== Cytoplasmic dynein 1 intermediate chain 1 (Dync1i1), Rattus norvegicus ==

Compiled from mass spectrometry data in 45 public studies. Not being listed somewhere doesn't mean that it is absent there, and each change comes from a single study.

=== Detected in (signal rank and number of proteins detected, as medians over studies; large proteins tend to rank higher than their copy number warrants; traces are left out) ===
  cerebellar white matter [#580 of 4900 (1 study)]
  cortical neurons [#520 of 3300 (2 studies, 280 to 770)]
  medial prefrontal cortex [#660 of 4500 (1 study)]
  cerebellum molecular layer [#760 of 5100 (1 study)]
  hippocampus [#920 of 4200 (10 studies, middle half 820 to 980)]
  neocortex [#920 of 3300 (1 study)]
  cerebral cortex [#1000 of 3900 (1 study)]
  neurointermediate lobe of pituitary [#1400 of 7400 (2 studies, 1200 to 1600)]
  brain [#970 of 3000 (8 studies, middle half 790 to 1100)]
  medial amygdala [#1300 of 4500 (1 study)]
  nucleus accumbens [#1500 of 5900 (2 studies, 1400 to 1600)]
  frontal cortex [#1500 of 5800 (2 studies, 1300 to 1800)]
  spinal cord [#1600 of 5500 (4 studies, 940 to 3000)]
  trigeminal ganglion [#1600 of 4800 (1 study)]
  lateral septum [#1500 of 3800 (1 study)]
  INS-1E cells [#2500 of 10000 (1 study)]
  spinal dorsal horn [#1100 of 1700 (1 study)]
  INS-1 cells [#2600 of 5000 (1 study)]
  INS-1 832/13 cells [#2100 of 3200 (1 study)]
  testis [#3200 of 5600 (1 study)]
  cardiomyocytes [#3200 of 5500 (1 study)]
  bone marrow mesenchymal stromal cells [#3900 of 7300 (1 study)]

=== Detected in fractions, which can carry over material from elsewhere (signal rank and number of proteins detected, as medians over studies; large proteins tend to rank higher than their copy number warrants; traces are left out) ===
  cultured neurons, membranes [#570 of 2300 (1 study)]
  hippocampus, synaptosomes [#630 of 2100 (1 study)]
  brain, synaptic vesicles [#790 of 3200 (1 study)]
  INS-1E cells, nucleus [#1700 of 9300 (1 study)]
  INS-1E cells, cytoplasm [#1400 of 6800 (1 study)]
  frontal cortex, synaptosomes [#1900 of 6700 (1 study)]

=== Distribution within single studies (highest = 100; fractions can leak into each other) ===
  brain 100, testis 10
  fractions of INS-1E cells: cytoplasm 100, nucleus 85, whole 40, membranes 17

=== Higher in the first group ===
  membrane-enriched fraction of rat L6 myoblast cell line differentiated into myotubes; 3 days of differentiation vs undifferentiated myoblasts: 2.1-fold (n=3)
  membrane-enriched fraction of rat L6 myoblast cell line differentiated into myotubes; 7-day myotubes vs undifferentiated myoblasts: 5.1-fold (n=3)

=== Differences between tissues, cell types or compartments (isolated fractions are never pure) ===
  Rattus norvegicus; brain vs liver: quantified only in brain (n=3)
  Rattus norvegicus INS-1E cells; cytoplasm vs total lysate: 1.8-fold higher (n=3)
  Rattus norvegicus INS-1E cells; membrane fraction vs total lysate: 2.7-fold lower (n=3)
  Rattus norvegicus INS-1E cells; nucleus vs total lysate: 2-fold higher (n=3)
  Rattus norvegicus; liver vs brain: quantified only in brain (n=8, technical repeats)